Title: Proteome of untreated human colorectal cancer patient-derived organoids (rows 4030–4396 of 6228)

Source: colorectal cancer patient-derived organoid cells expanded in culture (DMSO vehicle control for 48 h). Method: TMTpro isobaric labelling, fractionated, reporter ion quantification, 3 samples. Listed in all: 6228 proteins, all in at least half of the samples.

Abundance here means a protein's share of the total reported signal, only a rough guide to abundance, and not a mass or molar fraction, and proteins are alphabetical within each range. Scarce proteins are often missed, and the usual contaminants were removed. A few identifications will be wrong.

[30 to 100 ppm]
- AAR2, Protein AAR2 homolog
- ACAD11, Acyl-CoA dehydrogenase family member 11
- ACAD8, Isobutyryl-CoA dehydrogenase, mitochondrial
- ACOX3, Peroxisomal acyl-coenzyme A oxidase 3
- ACSL6, Long-chain-fatty-acid--CoA ligase 6
- ADGRG1, Adhesion G-protein coupled receptor G1
- ADISSP, Adipose-secreted signaling protein
- AFG2B, ATPase family gene 2 protein homolog B
- AGAP1, Arf-GAP with GTPase, ANK repeat and PH domain-containing protein 1
- AIFM2, Ferroptosis suppressor protein 1
- ALG2, Alpha-1,3/1,6-mannosyltransferase ALG2
- ALG9, Alpha-1,2-mannosyltransferase ALG9
- AMOT, Angiomotin
- ANKHD1, Ankyrin repeat and KH domain-containing protein 1
- ANKRD17, Ankyrin repeat domain-containing protein 17
- ANKRD22, Ankyrin repeat domain-containing protein 22
- ANKRD28, Serine/threonine-protein phosphatase 6 regulatory ankyrin repeat subunit A
- ANXA9, Annexin A9
- APPL2, DCC-interacting protein 13-beta
- ARFGAP3, ADP-ribosylation factor GTPase-activating protein 3
- ARHGAP21, Rho GTPase-activating protein 21
- ARHGAP32, Rho GTPase-activating protein 32
- ARHGEF12, Rho guanine nucleotide exchange factor 12
- ARK2N, Protein ARK2N
- ARSA, Arylsulfatase A
- ARSL, Arylsulfatase L
- ASPSCR1, Tether containing UBX domain for GLUT4
- ATE1, Arginyl-tRNA--protein transferase 1
- ATF7IP, Activating transcription factor 7-interacting protein 1
- ATG4B, Cysteine protease ATG4B
- ATP13A3, Polyamine-transporting ATPase 13A3
- ATP2C1, Calcium-transporting ATPase type 2C member 1
- ATP2C2, Calcium-transporting ATPase type 2C member 2
- ATP6AP2, Renin receptor
- AUH, Methylglutaconyl-CoA hydratase, mitochondrial
- B4GALT1, Beta-1,4-galactosyltransferase 1
- BIN3, Bridging integrator 3
- BLOC1S5, Biogenesis of lysosome-related organelles complex 1 subunit 5
- BLVRA, Biliverdin reductase A
- BNIP1, Vesicle transport protein SEC20
- BORCS5, BLOC-1-related complex subunit 5
- BRAP, BRCA1-associated protein
- BRD1, Bromodomain-containing protein 1
- BRD8, Bromodomain-containing protein 8
- BRI3BP, BRI3-binding protein
- BUD13, BUD13 homolog
- BUD31, Protein BUD31 homolog
- C14orf119, Uncharacterized protein C14orf119
- C5orf24, UPF0461 protein C5orf24
- C7orf25, UPF0415 protein C7orf25
- CAMSAP1, Calmodulin-regulated spectrin-associated protein 1
- CASC3, Protein CASC3
- CCDC32, Coiled-coil domain-containing protein 32
- CCDC50, Coiled-coil domain-containing protein 50
- CCNL2, Cyclin-L2
- CCNT1, Cyclin-T1
- CD74, HLA class II histocompatibility antigen gamma chain
- CD82, CD82 antigen
- CDC42BPA, Serine/threonine-protein kinase MRCK alpha
- CDCP1, CUB domain-containing protein 1
- CDK8, Cyclin-dependent kinase 8
- CDYL, Chromodomain Y-like protein
- CEBPA, CCAAT/enhancer-binding protein alpha
- CELF2, CUGBP Elav-like family member 2
- CEMIP, Cell migration-inducing and hyaluronan-binding protein
- CENPH, Centromere protein H
- CENPU, Centromere protein U
- CERS2, Ceramide synthase 2
- CHCHD5, Coiled-coil-helix-coiled-coil-helix domain-containing protein 5
- CHEK1, Serine/threonine-protein kinase Chk1
- CHLSN, Protein cholesin
- CHM, Rab proteins geranylgeranyltransferase component A 1
- CHMP7, Charged multivesicular body protein 7
- CHTF18, Chromosome transmission fidelity protein 18 homolog
- CIP2A, Protein CIP2A
- CKAP2, Cytoskeleton-associated protein 2
- CLIC3, Chloride intracellular channel protein 3
- CMSS1, Protein CMSS1
- CNNM3, Metal transporter CNNM3
- CNOT6L, CCR4-NOT transcription complex subunit 6-like
- CNOT8, CCR4-NOT transcription complex subunit 8
- COA6, Cytochrome c oxidase assembly factor 6 homolog
- COPS7A, COP9 signalosome complex subunit 7a
- COPS8, COP9 signalosome complex subunit 8
- COQ7, NADPH-dependent 3-demethoxyubiquinone 3-hydroxylase, mitochondrial
- COQ8B, Atypical kinase COQ8B, mitochondrial
- COX6A1, Cytochrome c oxidase subunit 6A1, mitochondrial
- COX6B1, Cytochrome c oxidase subunit 6B1
- CPVL, Probable serine carboxypeptidase CPVL
- CRYBG2, Beta/gamma crystallin domain-containing protein 2
- CRYZL1, Quinone oxidoreductase-like protein 1
- CSTF1, Cleavage stimulation factor subunit 1
- CTBP2, C-terminal-binding protein 2
- CTH, Cystathionine gamma-lyase
- CTU2, Cytoplasmic tRNA 2-thiolation protein 2
- CUEDC2, CUE domain-containing protein 2
- CYP27A1, Sterol 26-hydroxylase, mitochondrial
- DCP1B, mRNA-decapping enzyme 1B
- DCTN4, Dynactin subunit 4
- DCTN5, Dynactin subunit 5
- DDR1, Epithelial discoidin domain-containing receptor 1
- DDX19B, ATP-dependent RNA helicase DDX19B
- DEPDC7, DEP domain-containing protein 7
- DGAT1, Diacylglycerol O-acyltransferase 1
- DHRS3, Short-chain dehydrogenase/reductase 3
- DHX57, Putative ATP-dependent RNA helicase DHX57
- DIS3L, DIS3-like exonuclease 1
- DLG3, Disks large homolog 3
- DOCK1, Dedicator of cytokinesis protein 1
- DR1, Protein Dr1
- EBAG9, Receptor-binding cancer antigen expressed on SiSo cells
- EIF2AK4, eIF-2-alpha kinase GCN2
- EIF4E2, Eukaryotic translation initiation factor 4E type 2
- ENPP4, Bis(5'-adenosyl)-triphosphatase ENPP4
- EPB41L4B, Band 4.1-like protein 4B
- ERBB3, Receptor tyrosine-protein kinase erbB-3
- ERN2, Serine/threonine-protein kinase/endoribonuclease IRE2
- FABP6, Gastrotropin
- FAH, Fumarylacetoacetase
- FAHD2A, Oxaloacetate tautomerase FAHD2A, mitochondrial
- FASTKD1, FAST kinase domain-containing protein 1, mitochondrial
- FECH, Ferrochelatase, mitochondrial
- FGD4, FYVE, RhoGEF and PH domain-containing protein 4
- FN3K, Fructosamine-3-kinase
- FN3KRP, Ketosamine-3-kinase
- FOXK2, Forkhead box protein K2
- FOXO3, Forkhead box protein O3
- FOXP4, Forkhead box protein P4
- FSCN1, Fascin
- FTSJ1, tRNA (cytidine(32)/guanosine(34)-2'-O)-methyltransferase
- FUT8, Alpha-(1,6)-fucosyltransferase
- FXR2, RNA-binding protein FXR2
- FYTTD1, UAP56-interacting factor
- GABPA, GA-binding protein alpha chain
- GBP1, Guanylate-binding protein 1
- GDE1, Glycerophosphodiester phosphodiesterase 1
- GEMIN6, Gem-associated protein 6
- GINS2, DNA replication complex GINS protein PSF2
- GLE1, mRNA export factor GLE1
- GLRX5, Glutaredoxin-related protein 5, mitochondrial
- GLT8D1, Glycosyltransferase 8 domain-containing protein 1
- GM2A, Ganglioside GM2 activator
- GOLGA7, Golgin subfamily A member 7
- GOLPH3L, Golgi phosphoprotein 3-like
- GSPT2, Eukaryotic peptide chain release factor GTP-binding subunit ERF3B
- HAUS1, HAUS augmin-like complex subunit 1
- HAUS3, HAUS augmin-like complex subunit 3
- HEXIM1, Protein HEXIM1
- HINT1, Adenosine 5'-monophosphoramidase HINT1
- HLA-E, HLA class I histocompatibility antigen, alpha chain E
- HMGN4, High mobility group nucleosome-binding domain-containing protein 4
- HPGD, 15-hydroxyprostaglandin dehydrogenase [NAD(+)]
- HPS6, BLOC-2 complex member HPS6
- HSD3B2, 3 beta-hydroxysteroid dehydrogenase/Delta 5-->4-isomerase type 2
- HSPA2, Heat shock-related 70 kDa protein 2
- ICA1, Islet cell autoantigen 1
- IFIH1, Interferon-induced helicase C domain-containing protein 1
- IFNGR1, Interferon gamma receptor 1
- IFT56, Intraflagellar transport protein 56
- IGF2, Insulin-like growth factor 2
- INO80, Chromatin-remodeling ATPase INO80
- INTS9, Integrator complex subunit 9
- ISG20, Interferon-stimulated gene 20 kDa protein
- ITFG1, T-cell immunomodulatory protein
- JPT1, Jupiter microtubule associated homolog 1
- KDM4A, Lysine-specific demethylase 4A
- KMT2D, Histone-lysine N-methyltransferase 2D
- KNOP1, Lysine-rich nucleolar protein 1
- KPNA6, Importin subunit alpha-7
- LDAH, Lipid droplet-associated hydrolase
- LMTK2, Serine/threonine-protein kinase LMTK2
- LSM3, U6 snRNA-associated Sm-like protein LSm3
- M6PR, Cation-dependent mannose-6-phosphate receptor
- MAD2L1, Mitotic spindle assembly checkpoint protein MAD2A
- MANSC1, MANSC domain-containing protein 1
- MAP4K3, Mitogen-activated protein kinase kinase kinase kinase 3
- MAPK9, Mitogen-activated protein kinase 9
- MAPKAPK2, MAP kinase-activated protein kinase 2
- MATN2, Matrilin-2
- MBD1, Methyl-CpG-binding domain protein 1
- MCMBP, Mini-chromosome maintenance complex-binding protein
- MEAK7, MTOR-associated protein MEAK7
- MED14, Mediator of RNA polymerase II transcription subunit 14
- MED24, Mediator of RNA polymerase II transcription subunit 24
- METTL14, N(6)-adenosine-methyltransferase non-catalytic subunit METTL14
- MGST2, Microsomal glutathione S-transferase 2
- MINPP1, Multiple inositol polyphosphate phosphatase 1
- MKLN1, Muskelin
- MLKL, Mixed lineage kinase domain-like protein
- MLLT3, Protein AF-9
- MPRIP, Myosin phosphatase Rho-interacting protein
- MROH1, Maestro heat-like repeat-containing protein family member 1
- MRPS14, Small ribosomal subunit protein uS14m
- MTA3, Metastasis-associated protein MTA3
- MTRF1, Peptide chain release factor 1, mitochondrial
- N4BP1, NEDD4-binding protein 1
- NAA38, N-alpha-acetyltransferase 38, NatC auxiliary subunit
- NAAA, N-acylethanolamine-hydrolyzing acid amidase
- NAXD, ATP-dependent (S)-NAD(P)H-hydrate dehydratase
- NCK1, SH2/SH3 adapter protein NCK1
- NCOA6, Nuclear receptor coactivator 6
- NDC1, Nucleoporin NDC1
- NDUFAF5, Arginine-hydroxylase NDUFAF5, mitochondrial
- NDUFB1, NADH dehydrogenase [ubiquinone] 1 beta subcomplex subunit 1
- NDUFC1, NADH dehydrogenase [ubiquinone] 1 subunit C1, mitochondrial
- NET1, Neuroepithelial cell-transforming gene 1 protein
- NEU1, Sialidase-1
- NFX1, Transcriptional repressor NF-X1
- NFYB, Nuclear transcription factor Y subunit beta
- NGRN, Neugrin
- NKAP, NF-kappa-B-activating protein
- NOL12, Nucleolar protein 12
- NOL3, Nucleolar protein 3
- NOL4L, Nucleolar protein 4-like
- NPTN, Neuroplastin
- NSMAF, Protein FAN
- NSMCE2, E3 SUMO-protein ligase NSE2
- NSUN4, 5-cytosine rRNA methyltransferase NSUN4
- NTMT1, N-terminal Xaa-Pro-Lys N-methyltransferase 1
- NUDT14, Uridine diphosphate glucose pyrophosphatase NUDT14
- NUDT2, Bis(5'-nucleosyl)-tetraphosphatase [asymmetrical]
- NUSAP1, Nucleolar and spindle-associated protein 1
- OSTF1, Osteoclast-stimulating factor 1
- P3H1, Prolyl 3-hydroxylase 1
- PAN3, PAN2-PAN3 deadenylation complex subunit PAN3
- PAWR, PRKC apoptosis WT1 regulator protein
- PAXIP1, PAX-interacting protein 1
- PBK, Lymphokine-activated killer T-cell-originated protein kinase
- PDE4DIP, Myomegalin
- PDK1, [Pyruvate dehydrogenase (acetyl-transferring)] kinase isozyme 1, mitochondrial
- PDLIM7, PDZ and LIM domain protein 7
- PDZK1, Na(+)/H(+) exchange regulatory cofactor NHE-RF3
- PHACTR4, Phosphatase and actin regulator 4
- PHF10, PHD finger protein 10
- PHF2, Lysine-specific demethylase PHF2
- PINX1, PIN2/TERF1-interacting telomerase inhibitor 1
- PITHD1, PITH domain-containing protein 1
- PLK1, Serine/threonine-protein kinase PLK1
- PNPLA6, Patatin-like phospholipase domain-containing protein 6
- PPP1R1B, Protein phosphatase 1 regulatory subunit 1B
- PPP1R21, Protein phosphatase 1 regulatory subunit 21
- PRKCI, Protein kinase C iota type
- PRMT9, Protein arginine N-methyltransferase 9
- PRPF18, Pre-mRNA-splicing factor 18
- PRUNE1, Exopolyphosphatase PRUNE1
- PSMG4, Proteasome assembly chaperone 4
- PSTPIP2, Proline-serine-threonine phosphatase-interacting protein 2
- PTGR3, Prostaglandin reductase 3
- PTPN2, Tyrosine-protein phosphatase non-receptor type 2
- PTPN3, Tyrosine-protein phosphatase non-receptor type 3
- PTPRK, Receptor-type tyrosine-protein phosphatase kappa
- RAB23, Ras-related protein Rab-23
- RAB4A, Ras-related protein Rab-4A
- RABGAP1L, Rab GTPase-activating protein 1-like, isoform 10
- RABGEF1, Rab5 GDP/GTP exchange factor
- RAD18, E3 ubiquitin-protein ligase RAD18
- RAPGEF6, Rap guanine nucleotide exchange factor 6
- RB1CC1, RB1-inducible coiled-coil protein 1
- RBM5, RNA-binding protein 5
- RCC1L, RCC1-like G exchanging factor-like protein
- REFSEQ:XP_001252647, (Bos taurus) similar to endopin 2B
- REPIN1, DNA-binding protein REPIN1
- RETREG3, Reticulophagy regulator 3
- RIN1, Ras and Rab interactor 1
- RIOK2, Serine/threonine-protein kinase RIO2
- RIOX1, Ribosomal oxygenase 1
- RNF113A, E3 ubiquitin-protein ligase RNF113A
- RNF2, E3 ubiquitin-protein ligase RING2
- RPE, Ribulose-phosphate 3-epimerase
- RWDD4, RWD domain-containing protein 4
- SAAL1, Protein SAAL1
- SARG, Specifically androgen-regulated gene protein
- SENP3, Sentrin-specific protease 3
- SEPTIN6, Septin-6
- SFXN3, Sideroflexin-3
- SGF29, SAGA-associated factor 29
- SH3BGRL2, SH3 domain-binding glutamic acid-rich-like protein 2
- SIGMAR1, Sigma non-opioid intracellular receptor 1
- SIPA1L3, Signal-induced proliferation-associated 1-like protein 3
- SLC12A9, Solute carrier family 12 member 9
- SLC33A1, Acetyl-coenzyme A transporter 1
- SLC35A4, SLC35A4 upstream open reading frame protein
- SLC35B2, Adenosine 3'-phospho 5'-phosphosulfate transporter 1
- SLC38A2, Sodium-coupled neutral amino acid symporter 2
- SLC4A7, Sodium bicarbonate cotransporter 3
- SLFN5, Schlafen family member 5
- SLU7, Pre-mRNA-splicing factor SLU7
- SLX9, Ribosome biogenesis protein SLX9 homolog
- SMAP1, Stromal membrane-associated protein 1
- SMN1, Survival motor neuron protein
- SMPD3, Sphingomyelin phosphodiesterase 3
- SNRPD1, Small nuclear ribonucleoprotein Sm D1
- SNRPF, Small nuclear ribonucleoprotein F
- SNX17, Sorting nexin-17
- SP100, Nuclear autoantigen Sp-100
- SP3, Transcription factor Sp3
- SPAST, Spastin
- SPG7, Mitochondrial inner membrane m-AAA protease component paraplegin
- SPIN1, Spindlin-1
- SPOUT1, 28S rRNA (uridine-N(3))-methyltransferase
- STAP2, Signal-transducing adaptor protein 2
- STK11IP, Serine/threonine-protein kinase 11-interacting protein
- STK3, Serine/threonine-protein kinase 3
- STX5, Syntaxin-5
- STXBP1, Syntaxin-binding protein 1
- SULT2B1, Sulfotransferase 2B1
- SYNGR2, Synaptogyrin-2
- SZRD1, SUZ RNA-binding domain-containing
- TAF4, Transcription initiation factor TFIID subunit 4
- TANGO6, Transport and Golgi organization protein 6 homolog
- TASOR, Protein TASOR
- TAX1BP3, Tax1-binding protein 3
- TBC1D10B, TBC1 domain family member 10B
- TCAF1, TRPM8 channel-associated factor 1
- TCF25, Ribosome quality control complex subunit TCF25
- TDP1, Tyrosyl-DNA phosphodiesterase 1
- TEFM, Transcription elongation factor, mitochondrial
- TIA1, Cytotoxic granule associated RNA binding protein TIA1
- TLE3, Transducin-like enhancer protein 3
- TMCO3, Transmembrane and coiled-coil domain-containing protein 3
- TMEM126A, Transmembrane protein 126A
- TMEM126B, Complex I assembly factor TMEM126B, mitochondrial
- TMEM245, Transmembrane protein 245
- TMEM41A, Transmembrane protein 41A
- TMSB10, Thymosin beta-10
- TNFAIP3, Tumor necrosis factor alpha-induced protein 3
- TNIK, TRAF2 and NCK-interacting protein kinase
- TOM1, Target of Myb1 membrane trafficking protein
- TOP3B, DNA topoisomerase 3-beta-1
- TOR1B, Torsin-1B
- TOX4, TOX high mobility group box family member 4
- TPP1, Tripeptidyl-peptidase 1
- TPPP3, Tubulin polymerization-promoting protein family member 3
- TRA2A, Transformer-2 protein homolog alpha
- TRAF7, E3 ubiquitin-protein ligase TRAF7
- TRAM1, Translocating chain-associated membrane protein 1
- TRAPPC8, Trafficking protein particle complex subunit 8
- TRIM4, E3 ubiquitin-protein ligase TRIM4
- TRIOBP, TRIO and F-actin-binding protein
- TRPM4, Transient receptor potential cation channel subfamily M member 4
- TSEN2, tRNA-splicing endonuclease subunit Sen2
- TUBGCP4, Gamma-tubulin complex component 4
- TUFT1, Tuftelin
- UBE2E2, Ubiquitin-conjugating enzyme E2 E2
- UBE2H, Ubiquitin-conjugating enzyme E2 H
- UGT1A6, UDP-glucuronosyltransferase 1A6
- UNC119B, Protein unc-119 homolog B
- UNC93B1, Protein unc-93 homolog B1
- UPF3B, Regulator of nonsense transcripts 3B
- USP3, Ubiquitin carboxyl-terminal hydrolase 3
- USP34, Ubiquitin carboxyl-terminal hydrolase 34
- USP48, Ubiquitin carboxyl-terminal hydrolase 48
- UVRAG, UV radiation resistance-associated gene protein
- VPS13A, Intermembrane lipid transfer protein VPS13A
- VPS54, Vacuolar protein sorting-associated protein 54
- WASHC2A, WASH complex subunit 2A
- WASHC3, WASH complex subunit 3
- WDR26, WD repeat-containing protein 26
- WDR37, WD repeat-containing protein 37
- WDR45B, WD repeat domain phosphoinositide-interacting protein 3
- WIPF2, WAS/WASL-interacting protein family member 2
- XRCC1, DNA repair protein XRCC1
- YTHDF2, YTH domain-containing family protein 2
- ZFAND2B, AN1-type zinc finger protein 2B
- ZNF148, Zinc finger protein 148
- ZNF787, Zinc finger protein 787
- ZWINT, Outer kinetochore KNL1 complex subunit ZWINT